QNG1, Queuosine 5'-phosphate N-glycosylase/hydrolase, Bos taurus [Q1JP73]

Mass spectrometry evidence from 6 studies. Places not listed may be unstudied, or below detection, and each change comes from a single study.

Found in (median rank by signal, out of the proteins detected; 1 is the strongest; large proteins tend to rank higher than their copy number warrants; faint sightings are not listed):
  liver	no. 500 of 720 (1 study)
  kidney	no. 1400 of 5200 (1 study)
  submandibular gland	no. 1300 of 3100 (1 study)
  sperm	no. 1500 of 2500 (1 study)
  testis	no. 3100 of 4400 (1 study)

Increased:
  heat inactivation after EV depletion vs no heat inactivation [small extracellular vesicles isolated by ultracentrifugation from foetal bovine serum]: 2.3-fold (n=3)
  heat inactivation after EV depletion vs heat inactivation before EV depletion [small extracellular vesicles isolated by ultracentrifugation from foetal bovine serum]: 1.9-fold (n=3)